**Nucleolin (ncl) in Xenopus tropicalis**

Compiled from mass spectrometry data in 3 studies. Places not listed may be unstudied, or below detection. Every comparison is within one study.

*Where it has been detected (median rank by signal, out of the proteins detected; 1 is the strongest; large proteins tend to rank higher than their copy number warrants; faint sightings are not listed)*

- embryo [rank 74 of 1900 (1 study)]
- toe tip [rank 160 of 2300 (1 study)]
- toe tip with claw [rank 180 of 2100 (1 study)]
- back skin [rank 280 of 2100 (1 study)]
- stratum corneum [rank 140 of 290 (1 study)]